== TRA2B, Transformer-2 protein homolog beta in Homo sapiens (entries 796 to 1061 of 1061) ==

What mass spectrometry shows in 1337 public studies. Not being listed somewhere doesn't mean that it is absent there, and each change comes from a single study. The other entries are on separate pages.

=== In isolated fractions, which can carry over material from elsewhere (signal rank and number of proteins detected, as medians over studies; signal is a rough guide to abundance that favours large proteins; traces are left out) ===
- IMR-90 cells, insoluble fraction — rank 77 of 7300 (1 study)
- U2OS cells, chromatin — rank 78 of 3600 (2 studies, 57 to 100)
- HEK293 cells, nucleoplasm — rank 76 of 3400 (1 study)
- SU-DHL-5 cells, chromatin — rank 100 of 3400 (1 study)
- U2OS cells, nucleus — rank 100 of 2300 (2 studies, 70 to 130)
- REH cells, nucleus — rank 79 of 1400 (1 study)
- A549 cells, nucleus — rank 99 of 1500 (1 study)
- SH-SY5Y cells, extracellular neuromelanin-like granules — rank 110 of 1900 (1 study)
- Jurkat cells, nucleus — rank 120 of 1900 (1 study)
- NALM-6 cells, SMA-resistant membranes — rank 68 of 580 (1 study)
- HAP1 cells, nucleus — rank 150 of 2400 (1 study)
- virions (Zaire ebolavirus with Homo sapiens) — rank 180 of 3300 (1 study)
- KU812 cells, RNA-binding proteome — rank 130 of 1400 (1 study)
- KBM-7 cells, chromatin — rank 200 of 3200 (1 study)
- HL-60 cells, nucleus — rank 150 of 1600 (2 studies, 57 to 240)
- U2OS cells, microtubule-enriched residue — rank 200 of 2800 (1 study)
- OMM2.5 cells, extracellular vesicles — rank 160 of 1600 (1 study)
- HEK293 cells, Sarkosyl-soluble fraction — rank 230 of 3300 (1 study)
- HEK293 cells, nucleus — rank 140 of 1200 (1 study)
- Huh7 cells, nucleus — rank 260 of 4200 (1 study)
- foreskin fibroblasts, nucleus — rank 270 of 4500 (1 study)
- naive pluripotent stem cells, chromatin — rank 360 of 5600 (1 study)
- HL-60 cells, SMA-resistant membranes — rank 180 of 1400 (1 study)
- NCI-H358 tumoroids, extracellular matrix extract — rank 250 of 2500 (1 study)
- Expi293F cells, ribosomes — rank 100 of 410 (1 study)
- BEAS-2B cells, nucleus — rank 320 of 3600 (1 study)
- HEK293 cells, exported nanoparticle-condensate complexes — rank 270 of 2500 (1 study)
- coronary artery endothelial cells, nucleus — rank 200 of 1200 (1 study)
- ASC52telo cells, extracellular vesicles — rank 360 of 3700 (1 study)
- engineered vascular tissue, ECM-enriched extract (guanidine) — rank 560 of 7800 (1 study)
- NCI-H358 cells in decellularized lung scaffold, extracellular matrix extract (Homo sapiens with Rattus norvegicus) — rank 350 of 3000 (1 study)
- fetal cortex cerebroids, cellular CHAPS-soluble fraction — rank 340 of 2700 (1 study)
- fetal cortex cerebroids, soluble ECM fraction — rank 350 of 2800 (1 study)
- HEK293 cells, extracellular vesicles — rank 200 of 770 (1 study)
- BxPC-3 cells, culture medium — rank 370 of 2600 (1 study)
- fibroblasts, nucleus (Homo sapiens with Murine respirovirus) — rank 610 of 6600 (1 study)
- fibroblasts, nucleus — rank 620 of 6600 (1 study)
- HD-MB03 cells, nucleus — rank 360 of 2200 (1 study)
- AMO-1 cells, cell surface — rank 410 of 2600 (1 study)
- HCT116 cells, nucleus — rank 470 of 3500 (3 studies, 140 to 640)
- pancreatic cancer cell lines, nucleus — rank 430 of 2800 (1 study)
- HCT116 cells, cytoplasm — rank 470 of 3200 (1 study)
- MCF-7 cells, extracellular vesicles — rank 410 of 2400 (2 studies, 220 to 600)
- KG-1a cells, SMA-resistant membranes — rank 440 of 2700 (1 study)
- Huh7 cells, polysomes (Homo sapiens with Poliovirus) — rank 270 of 990 (1 study)
- BLaER1 cells, chromatin — rank 620 of 4800 (1 study)
- 16HBE14o- cells, microvesicles — rank 560 of 3800 (1 study)
- cerebral cortex, microvessels — rank 700 of 6100 (1 study)
- Huh7 cells, polysomes — rank 300 of 1100 (1 study)
- H1299 cells, nuclear inclusions — rank 540 of 3300 (1 study)
- K562 cells, NP-40-soluble fraction — rank 720 of 5400 (1 study)
- OE21 cells, culture medium — rank 360 of 1200 (1 study)
- pancreatic cancer stem cells, culture medium — rank 390 of 1400 (1 study)
- iPSC-derived motor neurons, synaptosomes — rank 600 of 3300 (1 study)
- HEK293T cells, microsomes — rank 830 of 6400 (1 study)
- LAPC-4 cells, extracellular vesicles — rank 870 of 5600 (1 study)
- liver, RIPA-insoluble fraction — rank 460 of 1600 (1 study)
- THP-1 cells, culture medium — rank 520 of 2000 (1 study)
- HEK293 cells, polysome fractions 9-10 — rank 640 of 2900 (1 study)
- glioblastoma cells, mitochondria-associated membranes — rank 1100 of 7500 (1 study)
- MDA-MB-231 cells, membranes — rank 830 of 4300 (1 study)
- MIA PaCa-2 cells, membranes — rank 620 of 2300 (1 study)
- HEK293F cells, microsomes — rank 770 of 3500 (1 study)
- Jurkat cells, extracellular vesicles — rank 840 of 4100 (2 studies, 630 to 1100)
- brain microvascular endothelial cells, extracellular vesicles — rank 730 of 2900 (1 study)
- frontal cortex, sarkosyl-insoluble fraction — rank 640 of 2100 (1 study)
- IMR-90 cells, soluble fraction — rank 1200 of 7100 (1 study)
- MDA-MB-231 cells, cytosol — rank 920 of 4200 (1 study)
- rhabdomyosarcoma cells, membranes — rank 1100 of 4500 (1 study)
- RPE1 cells, chromatin — rank 1200 of 4600 (1 study)
- K562 cells, lysosomal insoluble fraction — rank 1000 of 3600 (1 study)
- IMR-5 cells, plasma membrane — rank 1200 of 4500 (1 study)
- neuroblastoma xenograft, plasma membrane — rank 1200 of 4500 (1 study)
- colorectal cancer cell lines, culture medium — rank 1200 of 4100 (1 study)
- angular gyrus, Sarkosyl-soluble fraction — rank 1200 of 4000 (1 study)
- iPSC-derived cardiac fibroblast matrix, decellularized extracellular matrix — rank 1400 of 5700 (1 study)
- 16HBE14o- cells, microvesicles (Homo sapiens with Mycobacteroides abscessus) — rank 1300 of 4500 (1 study)
- NGP cells, plasma membrane — rank 1500 of 5500 (1 study)
- SW480 cells, culture medium — rank 1500 of 5100 (1 study)
- engineered vascular tissue, soluble extract — rank 1900 of 8100 (1 study)
- HEK293 cells, mitochondria — rank 2000 of 7000 (2 studies, 2000 to 2100)

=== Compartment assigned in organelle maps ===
- nucleus — U2OS cells, NCI-H1975 cells, NCI-H2009 cells, NCI-H727 cells, liver, HEK293 cells, SGBS adipocytes, SGBS preadipocytes, CFBE41o- cells
- nucleus, including nucleolus — HCC827 cells, NCI-H322 cells, U251 cells

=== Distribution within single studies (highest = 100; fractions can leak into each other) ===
- liver sinusoidal endothelial cells 100, hepatic stellate cells 52, hepatocytes 46, Kupffer cells 3
- embryonic stem cells 100, embryoid bodies 93, foreskin fibroblasts 57
- RS4;11 cells cell surface 100, SUP-B15 cells cell surface 52, BEL-1 cells cell surface 49, REH cells cell surface 42, down to KOPN-8 cells cell surface 10
- HEL92.1.7 cells 100, MV4-11 cells 88, MOLM-13 cells 85, EOL-1 cells 84, down to OCI-AML2 cells 43
- 2102Ep cells 100, embryonic stem cells 100, foreskin fibroblasts 47
- induced pluripotent stem cells 100, iPSC-derived endothelial cells 32, HUVEC 21
- MIA PaCa-2 cells 100, SW1990 cells 69, Panc 10.05 cells 69, HPAC cells 69, down to PANC-1 cells 53
- gastric tumor tissue immune cells 100, gastric tumor tissue 64, gastric tumor stroma 41
- fractions of neural stem cells: nucleus 100, whole 16, cytosol 10
- fractions of HEK293T cells: microsomes 100, whole 35, REEP5-positive ER membrane vesicles 30
- fractions of HEK293T cells: microsomes 100, SEC61b-positive ER membrane vesicles 75, whole 42

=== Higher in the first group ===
- HIV-1 and SARS-CoV-2 co-infection vs mock — primary human brain astrocytes cultured from healthy cortical tissue — 1.5-fold (n=3)
- RS-35d (20 µM, 24 h) vs DMSO vehicle — human BxPC-3 pancreatic ductal adenocarcinoma cells — 1.5-fold (n=3)
- development group (neonates and infants) vs children and adults — brain microvessels isolated from post-mortem human cortex — 2.1-fold (n=10)
- day 25 vs day 0 of differentiation — human cerebral organoids derived from stem cells — 1.5-fold (n=4)
- colorectal cancer tumor vs adjacent normal tissue — colon tissue from colorectal cancer patients — 1.5-fold (n=45)
- cysteine vs untreated — human cultured cells — 1.7-fold (n=3)
- TGFB1 (10 ng/mL, 48 h) vs untreated — human HCCLM3 hepatocellular carcinoma cells — 1.6-fold (n=3)
- CSC-enriched spheroids in serum-free 3D culture vs adherent parental cells in serum-containing medium — human HCT116 colorectal cancer cells — 1.6-fold (n=3)
- narciclasine (24 h) vs DMSO — human HMC3 microglial cells — 1.6-fold (n=3)
- poliovirus (3 h) vs mock — polysomes isolated from human Huh7 cells — 6.6-fold (n=3)
- poliovirus (4 h) vs mock — polysomes isolated from human Huh7 cells — 10-fold (n=3)
- day 7 vs day 0 of differentiation — human imBMEP-A immortalized bone marrow erythroid progenitor cells — 2.2-fold (n=8)
- iPSC 201B7 vs parental dermal fibroblasts — human induced pluripotent stem cells 201B7 vs human dermal fibroblasts HDF1388 in culture — 2.4-fold (n=3)
- JC polyomavirus infection (day 28) vs mock infection — small extracellular vesicles from the supernatant of human iPSC-derived astrocytes — 14-fold (n=4)
- day 3 of neuronal differentiation vs undifferentiated iPSCs — human KOLF2.1J iPSCs differentiated into neurons in culture — 1.5-fold (n=5)
- day 5 vs day 0 of doxycycline-induced NGN3 differentiation — human NGN3-inducible iPSC-derived neurons (NGN3m line) differentiated in culture — 1.8-fold (n=3)
- day 5 vs day 3 of doxycycline-induced NGN3 differentiation — human NGN3-inducible iPSC-derived neurons (NGN3m line) differentiated in culture — 1.6-fold (n=3)
- HSV-1 (MOI 1, 5 days) vs mock infection — human iPSC-derived (KOLF2.1J) neurons differentiated for 21 days — 1.7-fold (n=3)
- day 7 of differentiation vs day 0 iPSCs — human Ff-I01 iPSCs differentiated into hepatocyte-like cells in 2D culture — 1.9-fold (n=3)
- day 9 of differentiation vs day 0 iPSCs — human Ff-I01 iPSCs differentiated into hepatocyte-like cells in 2D culture — 1.8-fold (n=3)
- day 11 of differentiation vs day 0 iPSCs — human Ff-I01 iPSCs differentiated into hepatocyte-like cells in 2D culture — 1.5-fold (n=3)
- lung adenocarcinoma vs matched adjacent normal lung — surgically resected lung tissue from lung adenocarcinoma patients — 2.9-fold (n=22)
- large cell carcinoma vs adenocarcinoma — early-stage non-small cell lung cancer tumours — 1.3-fold (n=22)
- large cell neuroendocrine carcinoma vs adenocarcinoma — early-stage non-small cell lung cancer tumours — 1.5-fold (n=10)
- 100 nM crenolanib vs DMSO control — extracellular vesicles secreted by human MOLM-14 acute myeloid leukemia cells — 2.2-fold (n=3)
- 10 nM crenolanib plus 50 nM HPI-1 vs DMSO control — extracellular vesicles secreted by human MOLM-14 acute myeloid leukemia cells — 2.1-fold (n=3)
- acinar cell carcinoma vs normal — formalin-fixed paraffin-embedded pancreas tissue from people — 1.7-fold (n=9)
- pancreatoblastoma vs normal — formalin-fixed paraffin-embedded pancreas tissue from people — 2.3-fold (n=9)
- 10-fold excess cysteine vs complete medium (24 h) — human SKBR3 cells — 1.6-fold (n=3)
- synovial sarcoma vs undifferentiated pleomorphic sarcoma — formalin-fixed paraffin-embedded soft tissue sarcoma tumours from patients — 1.5-fold (n=8)
- oxaliplatin vs untreated, both with scramble siRNA — human SW620 colorectal cancer cells — 1.8-fold (n=3)
- oxaliplatin vs untreated, both with OGT knockdown — human SW620 colorectal cancer cells — 2.2-fold (n=3)
- semantic dementia vs non-demented controls — laser-microdissected grey matter of temporal cortex from human post-mortem brain — 1.8-fold (n=22)
- Sertoli cell only syndrome vs obstructive azoospermia with normal spermatogenesis — formalin-fixed paraffin-embedded testis biopsies from men with azoospermia — 1.6-fold (n=9)
- Semliki Forest virus infection vs mock — human THP-1 cells — 1.6-fold (n=4)
- MVA infection with cytosine arabinoside (12 h) vs mock-infected (12 h) — PMA-differentiated human THP-1 macrophages — 1.3-fold (n=2)
- H2O2 (20 min) vs untreated — chromatin fraction of human U2OS cells — 2.3-fold (n=4)
- H2O2 (60 min) vs untreated — chromatin fraction of human U2OS cells — 2.4-fold (n=4)
- TNF plus Smac mimetic plus IDN-6556 (7 h) vs untreated — culture supernatant of human U937 cells — 3-fold (n=4)
- IDN-6556 added to TNF plus Smac mimetic (7 h) — culture supernatant of human U937 cells — 2.7-fold (n=4)

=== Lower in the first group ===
- A922500 (DGAT1 inhibitor, 72 h) vs untreated — human A375 melanoma cells — 1.7-fold (n=3)
- term vs second trimester gestation — extracellular vesicles isolated from human amniotic fluid — 3.1-fold (n=6)
- TWS119 (7 µmol/L) vs DMSO — chronically stimulated human primary CD8+ T cells expanded in culture — 1.6-fold (n=3)
- day 120 vs day 0 of differentiation — human cerebral organoids derived from stem cells — 1.3-fold (n=4)
- cortical organoids (BrainPhys medium) vs undifferentiated iPSCs — 10-week cortical organoids differentiated from human induced pluripotent stem cells vs human induced pluripotent stem cells (UCLiOO017-A-1 line) — 2.1-fold (n=3)
- 60 days of differentiation vs undifferentiated stem cells — human neocortex-derived neuroepithelial stem cell cultures — 1.9-fold (n=3)
- 90 days of differentiation vs undifferentiated stem cells — human neocortex-derived neuroepithelial stem cell cultures — 3.1-fold (n=3)
- Httex1 72Q vs Httex1 16Q — urea-soluble insoluble fraction of human HEK293 cells transfected with huntingtin exon 1 constructs — 2-fold (n=3)
- day 12 of hepatogenic differentiation vs day 0 undifferentiated — human induced pluripotent stem cells undergoing hepatogenic differentiation — 2.1-fold (n=4)
- day 12 of HC3X differentiation vs day 0 undifferentiated — human induced pluripotent stem cells undergoing hepatogenic differentiation — 2.3-fold (n=4)
- day 20 of HC3X differentiation vs day 0 undifferentiated — human induced pluripotent stem cells undergoing hepatogenic differentiation — 2.7-fold (n=4)
- HNF4A DNA-binding domain deletion vs wild type, at day 9 — hepatic progenitor cells (day 9 of differentiation) derived from human embryonic stem cells — 1.8-fold (n=4)
- testosterone, follistatin and myokine cocktail combined vs untreated — human embryonic stem cell-derived skeletal muscle myotubes (GENEA016 line) differentiated in culture — 1.9-fold (n=3)
- ionizing radiation-induced senescence vs proliferating cells — human hTERT RPE-1 retinal pigment epithelial cells — 2.4-fold (n=4)
- 5 uM alpha-amanitin (24 h) vs DMSO control — secretome (conditioned medium) of human Huh-7 cells — 1.3-fold (n=2)
- day 40 neurons vs undifferentiated iPSCs — human iPSC-derived NGN2-induced glial-free excitatory neurons (igNeurons) differentiated from iPSCs — 1.6-fold (n=3)
- iPSC-derived endothelial cells (day 21) vs undifferentiated iPSCs — human iPSC-derived endothelial cells vs human induced pluripotent stem cells — 2.7-fold (n=3)
- day 21 of differentiation vs day 0 iPSCs — human Ff-I01 iPSCs differentiated into hepatocyte-like cells in 2D culture — 1.5-fold (n=3)
- apical-out suspension culture vs Matrigel culture, both in differentiation medium for 6 days — human jejunal enteroids derived from adult stem cells — 1.9-fold (n=4)
- heat shock (1 h recovery) vs mock shock — NP-40-soluble proteins of human K562 cells — 1.3-fold (n=3)
- heat shock (2 h recovery) vs mock shock — NP-40-soluble proteins of human K562 cells — 1.3-fold (n=3)
- heat shock (3 h recovery) vs mock shock — NP-40-soluble proteins of human K562 cells — 1.4-fold (n=3)
- MYLIP knockdown vs non-targeting control — lysosomes isolated by Lyso-IP from human K562 CRISPRi cells (total lysosomal extract) — 1.4-fold (n=3)
- ATP6V1E1 knockdown vs non-targeting control — lysosomes isolated by Lyso-IP from human K562 CRISPRi cells (total lysosomal extract) — 2.1-fold (n=3)
- differentiation day 4 (96 h) vs proliferating myoblasts (day -1) — immortalized human KM155C25 skeletal muscle satellite cells — 1.3-fold (n=3)
- apalutamide-resistant vs parental — human LNCaP prostate cancer cells grown as 3D organoids in matrix — 1.7-fold (n=4)
- LNCaP prostate cancer cells vs benign RWPE-1 cells, both in MEM — human LNCaP prostate cancer cells vs human RWPE-1 benign prostate epithelial cells — 1.9-fold (n=3)
- palbociclib (7 days) vs DMSO, in serum-containing medium — human MDA-MB-231 breast cancer cells — 2.2-fold (n=2)
- palbociclib (7 days) vs DMSO, serum-free medium for the last 24 h — human MDA-MB-231 breast cancer cells — 1.8-fold (n=3)
- 3D neurosphere culture vs 2D monolayer culture — iPSC-derived neural stem cells from human donors — 1.4-fold (n=5)
- day 59 duct-like organoids vs day 13 pancreatic progenitors — pancreatic cells differentiated in vitro from human embryonic stem cell line HUES8 — 1.4-fold (n=3)
- PC3 prostate cancer cells vs benign RWPE-1 cells, both in MEM — human PC3 prostate cancer cells vs human RWPE-1 benign prostate epithelial cells — 1.7-fold (n=3)
- day 18 vs day 0 of neuronal induction, 2D culture — human ReNcell neural stem cells differentiated into neurons — 1.5-fold (n=2)
- retinoic acid (7 days) vs vehicle — human SH-SY5Y neuroblastoma cells — 1.6-fold (n=3)
- FT671 vs DMSO, undifferentiated — human SH-SY5Y neuroblastoma cells — 2.2-fold (n=3)
- 500 nM decitabine vs untreated — human SKOV3-IP1 ovarian cancer cells — 2.2-fold (n=3)
- periprosthetic joint infection vs non-infectious arthroplasty failure — sonicate fluid from arthroplasty components removed at revision surgery from people — 1.6-fold (n=24)
- MZ1-resistant vs parental — human SUM159 breast cancer cells — 1.6-fold (n=4)
- aging vs control — human WI-38 fibroblast cells — 2.5-fold

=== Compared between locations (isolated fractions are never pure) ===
- embryonal carcinoma cells vs foreskin fibroblasts — Homo sapiens — 2.2-fold higher (n=3)
- anion exchange early peak vs protein extract — guanidine-HCl extracts of thoracic aortic aneurysm tissue from patients — 11-fold higher (n=3)
- blood outgrowth endothelial cells vs umbilical vein endothelial cells, both untreated — Homo sapiens — 1.6-fold lower (n=3)
- CAF secretome vs colorectal cancer cell secretome — Homo sapiens culture medium — 1.4-fold lower (n=9)
- nucleus vs cytosol, resting cells — Homo sapiens CD4+ T cells — 11-fold higher (n=3)
- isolated cerebral vessels vs bulk cortical tissue — cortical brain tissue of healthy adult humans — 9.7-fold higher (n=4)
- nucleus vs cytoplasm in mock-infected cells — Homo sapiens cultured cells — 130-fold higher (n=4)
- embryonic stem cells vs foreskin fibroblasts — Homo sapiens — 2.1-fold higher (n=3)
- fibroblastic foci vs IPF alveoli — laser-capture microdissected formalin-fixed lung tissue from humans — 2.2-fold lower (n=12)
- fibroblasts vs iPSCs — Homo sapiens — 1.4-fold lower (n=3)
- foreskin fibroblasts vs H9 embryonic stem cells — Homo sapiens — 1.6-fold lower (n=3)
- foreskin fibroblasts vs HS980 embryonic stem cells — Homo sapiens — 1.7-fold lower (n=3)
- nuclear vs cytoplasmic fraction, mock-infected — Homo sapiens foreskin fibroblasts — 14-fold higher (n=3)
- red HAVOC partition vs bulk section — FFPE IDH-wild-type glioblastoma tissue sections — 1.8-fold higher (n=3)
- nuclear fraction vs cytoplasmic fraction — Homo sapiens HEK293F cells — 110-fold higher (n=4)
- microsomes vs cell lysate — human HEK293T cells expressing cleavable epitope-tagged REEP5 — 2.8-fold higher (n=3)
- microsomes vs cell lysate — human HEK293T cells expressing cleavable epitope-tagged SEC61b — 2.3-fold higher (n=3)
- HT-29 cells vs iPSCs — Homo sapiens — 1.5-fold lower (n=3)
- HUVECs vs iPSCs — Homo sapiens — 3.5-fold lower (n=3)
- neurites vs somata, wild-type ZNF804A — Homo sapiens iPSC-derived cortical neurons — 1.5-fold lower (n=5)
- CD44-negative GLAST-negative oligodendrocyte-like cells vs CD44-positive GLAST-positive astrocyte-like cells — sorted cells of the IDH1-mutant astrocytoma-derived line LGG275 after growth factor withdrawal — 1.7-fold higher (n=3)
- liver sinusoidal endothelial cells vs hepatocytes — Homo sapiens — 2.2-fold higher (n=3)
- nucleus vs whole cell input — human neural stem cells — 5.6-fold higher (n=4)
- nucleus vs cytosol — human neural stem cells — 9.5-fold higher (n=4)
- stroma vs tumor epithelium — Homo sapiens — 1.9-fold lower (n=15)
- spinal cord vs cerebral cortex — formalin-fixed paraffin-embedded mid-gestation human fetal brain tissue (14-16 gestational weeks) — 2.8-fold lower (n=6)
- small extracellular vesicles vs cell lysate — human SW480 colorectal cancer cells — quantified only in SW480 lysate (n=3)

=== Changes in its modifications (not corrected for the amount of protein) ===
- S14 phosphorylation (P62995): CT45 siRNA vs control siRNA, carboplatin — human 59M ovarian cancer cells — 1.7-fold higher (n=4)
- S14 phosphorylation (P62995): FGF7 (8 min) vs untreated — human BT20 breast cancer cells — 6-fold lower (n=2)
- S14 phosphorylation (P62995): cisplatin for 24 h vs untreated, V5 control cells — human OVCAR5 ovarian cancer cells — 4.2-fold higher (n=4)
- S14 phosphorylation (P62995): cisplatin for 24 h vs untreated, V5-CT45 cells — human OVCAR5 ovarian cancer cells — 7.9-fold higher (n=4)
- S14 phosphorylation (P62995): 10 µM L41 (72 h) vs untreated — human U251 glioblastoma cells — 3.8-fold higher (n=4)
- S16 phosphorylation (P62995): CT45 siRNA vs control siRNA, untreated — human 59M ovarian cancer cells — 1.6-fold higher (n=4)
- S16 phosphorylation (P62995): CT45 siRNA vs control siRNA, carboplatin — human 59M ovarian cancer cells — 1.7-fold higher (n=4)
- S18 phosphorylation (P62995): CT45 siRNA vs control siRNA, carboplatin — human 59M ovarian cancer cells — quantified only in siCT45 carboplatin (n=4)
- S2 phosphorylation (P62995): cisplatin for 24 h vs untreated, V5-CT45 cells — human OVCAR5 ovarian cancer cells — 32-fold higher (n=4)
- S2 phosphorylation (P62995): vvDD-IL2 vaccinia virus infection vs mock — human PANC-1 pancreatic carcinoma cells — 1.6-fold higher (n=4)
- S2 phosphorylation (P62995): DYRK1A(WT)-SFB overexpression vs parental — human RPE-1 retinal pigment epithelial cells — 3.3-fold lower (n=4)
- S2 phosphorylation (P62995): kinase-dead DYRK1A(K188R)-SFB vs wild-type DYRK1A-SFB overexpression — human RPE-1 retinal pigment epithelial cells — 3.6-fold higher (n=4)
- S215 phosphorylation (P62995): 30 min anti-IgM stimulation vs unstimulated, both with DMSO solvent — human BL-2 Burkitt lymphoma cells — 1.8-fold lower (n=2)
- S215 phosphorylation (P62995): cisplatin for 24 h vs untreated, V5-CT45 cells — human OVCAR5 ovarian cancer cells — 3.5-fold lower (n=4)
- S215 phosphorylation (P62995): USP7 inhibitor (2 h) vs untreated — human retinal pigment epithelial cells — 1.5-fold higher (n=3)
- S215 phosphorylation (P62995): USP7 inhibitor (4 h) vs untreated — human retinal pigment epithelial cells — 1.8-fold higher (n=2)
- S215 phosphorylation (P62995): okadaic acid vs untreated — human retinal pigment epithelial cells — 1.6-fold higher (n=3)
- S216 phosphorylation (P62995): USP7 inhibitor (2 h) vs untreated — human retinal pigment epithelial cells — 1.7-fold higher (n=3)
- S216 phosphorylation (P62995): USP7 inhibitor (4 h) vs untreated — human retinal pigment epithelial cells — 2.2-fold higher (n=2)
- S216 phosphorylation (P62995): okadaic acid vs untreated — human retinal pigment epithelial cells — 2.1-fold higher (n=3)
- S22 phosphorylation (P62995): USP7 inhibitor (2 h) vs untreated — human retinal pigment epithelial cells — 1.4-fold lower (n=3)
- S22 phosphorylation (P62995): USP7 inhibitor (4 h) vs untreated — human retinal pigment epithelial cells — 1.5-fold lower (n=2)
- S22 phosphorylation (P62995): okadaic acid vs untreated — human retinal pigment epithelial cells — 1.4-fold lower (n=3)
- S22 phosphorylation (P62995): 8 days vs 0 min of differentiation — human pluripotent stem cells differentiating into cerebral organoids — 1.3-fold lower (n=4)
- S26 phosphorylation (P62995): USP7 inhibitor (2 h) vs untreated — human retinal pigment epithelial cells — 1.4-fold lower (n=3)
- S26 phosphorylation (P62995): USP7 inhibitor (4 h) vs untreated — human retinal pigment epithelial cells — 1.8-fold lower (n=2)
- S26 phosphorylation (P62995): okadaic acid vs untreated — human retinal pigment epithelial cells — 1.6-fold lower (n=3)
- S264 and/or Y268 phosphorylation (P62995): pancreatic tumor vs non-tumor tissue — human pancreatic tissue — 2.6-fold higher (n=15)
- S266 phosphorylation (P62995): kinase-dead DYRK1A(K188R)-SFB vs wild-type DYRK1A-SFB overexpression — human RPE-1 retinal pigment epithelial cells — 1.3-fold lower (n=4)
- S266 phosphorylation (P62995): 4 days vs 0 min of differentiation — human pluripotent stem cells differentiating into cerebral organoids — 1.4-fold lower (n=4)
- S280 phosphorylation (P62995): vvDD-IL2 vaccinia virus infection vs mock — human PANC-1 pancreatic carcinoma cells — 1.8-fold higher (n=4)
- S37 phosphorylation (P62995): MRTX1257 (24 h) vs DMSO — human SW837 colorectal cancer cells — 1.6-fold higher (n=4)
- S37 phosphorylation (P62995): MRTX1257 (72 h) vs DMSO — human SW837 colorectal cancer cells — 2.9-fold higher (n=4)
- S39 phosphorylation (P62995): activation for 18 h vs unstimulated — human Jurkat T cells — 1.9-fold lower (n=3)
- S83 phosphorylation (P62995): activation for 6 h vs unstimulated — human Jurkat T cells — 1.6-fold higher (n=3)
- S83 and/or S85 and/or S87 phosphorylation (P62995): CT45 siRNA vs control siRNA, untreated — human 59M ovarian cancer cells — 1.8-fold higher (n=4)
- S83 and/or S85 and/or S87 phosphorylation (P62995): 2 µM rosiglitazone vs solvent control — differentiated human SGBS adipocytes at day 12 — quantified only in solvent (n=4)
- S83 and/or S85 and/or S87 phosphorylation (P62995): differentiated adipocytes (solvent) vs preadipocytes — differentiated human SGBS adipocytes at day 12 vs human SGBS preadipocytes — 7-fold lower (n=4)
- S87 phosphorylation (P62995): MRTX1257 (24 h) vs DMSO — human MIA PaCa-2 pancreatic cancer cells — 2.2-fold higher (n=4)
- S87 phosphorylation (P62995): MRTX1257 (24 h) vs DMSO — human SW837 colorectal cancer cells — 2.3-fold higher (n=4)
- S87 phosphorylation (P62995): MRTX1257 (72 h) vs DMSO — human SW837 colorectal cancer cells — 3.4-fold higher (n=4)
- S95 phosphorylation (P62995): Salmonella infection for 2 h vs 30 min — human HCT116 cells — 1.8-fold higher (n=3)
- S95 phosphorylation (P62995): pancreatic tumor vs non-tumor tissue — human pancreatic tissue — 5.8-fold higher (n=15)
- S95 phosphorylation (P62995): MRTX1257 (72 h) vs DMSO — human SW837 colorectal cancer cells — 4-fold higher (n=4)
- S95 and/or S99 phosphorylation (P62995): 2 µM rosiglitazone vs solvent control — differentiated human SGBS adipocytes at day 12 — 16-fold lower (n=4)
- S97 phosphorylation (P62995): monkeypox virus infection (12 h) vs mock — human foreskin fibroblast HFF-1 cells — 1.9-fold lower (n=5)
- S97 phosphorylation (P62995): monkeypox virus infection (24 h) vs mock — human foreskin fibroblast HFF-1 cells — 13-fold higher (n=5)
- S97 phosphorylation (P62995): PIM3 overexpression vs control — human liver cancer cells — 31-fold lower (n=3)
- S97 phosphorylation (P62995): 2 µM rosiglitazone vs solvent control — differentiated human SGBS adipocytes at day 12 — 27-fold lower (n=4)
- S97 phosphorylation (P62995): MRTX1257 (72 h) vs DMSO — human SW837 colorectal cancer cells — 5.8-fold higher (n=4)
- S99 phosphorylation (P62995): MitoQ vs untreated — human BE(2)-C MYCN-amplified neuroblastoma cells — quantified only in MitoQ (n=3)
- S99 phosphorylation (P62995): MRTX1257 (24 h) vs DMSO — human NCI-H358 lung cancer cells — 1.6-fold higher (n=4)
- S99 phosphorylation (P62995): Salmonella infection for 2 h vs 30 min — human HCT116 cells — 1.9-fold higher (n=3)
- S99 phosphorylation (P62995): MRTX1257 (24 h) vs DMSO — human MIA PaCa-2 pancreatic cancer cells — 1.9-fold higher (n=4)
- S99 phosphorylation (P62995): cisplatin for 24 h vs untreated, V5 control cells — human OVCAR5 ovarian cancer cells — 6-fold lower (n=4)
- S99 phosphorylation (P62995): pancreatic tumor vs non-tumor tissue — human pancreatic tissue — 11-fold higher (n=15)
- S99 phosphorylation (P62995): okadaic acid vs untreated — human retinal pigment epithelial cells — 1.6-fold lower (n=3)
- S99 phosphorylation (P62995): LB-100 (4 µM, 12 h) vs untreated — human SW-480 colorectal adenocarcinoma cells — 7.3-fold lower (n=4)
- S99 phosphorylation (P62995): MRTX1257 (24 h) vs DMSO — human SW837 colorectal cancer cells — 1.6-fold higher (n=4)
- S99 phosphorylation (P62995): MRTX1257 (72 h) vs DMSO — human SW837 colorectal cancer cells — 3-fold higher (n=4)
- T201 phosphorylation (P62995): hypoxia and glucose deprivation vs normoxia and glucose-replete — human 5637 bladder cancer cells — 2.9-fold lower (n=3)
- T201 phosphorylation (P62995): advanced heart failure vs non-failing control — left ventricle myocardium of adult humans — 1.7-fold higher (n=8)
- T201 phosphorylation (P62995): DYRK1B-SFB overexpression (doxycycline, 36 h) vs DYRK1B control line — human RPE1 epithelial cells — 1.3-fold higher (n=2)
- T201 phosphorylation (P62995): 4 days vs 0 min of differentiation — human pluripotent stem cells differentiating into cerebral organoids — 1.3-fold higher (n=4)
- T201 phosphorylation (P62995): 8 days vs 0 min of differentiation — human pluripotent stem cells differentiating into cerebral organoids — 1.4-fold higher (n=4)
- T33 phosphorylation (P62995): MRTX1257 (24 h) vs DMSO — human MIA PaCa-2 pancreatic cancer cells — 1.3-fold higher (n=4)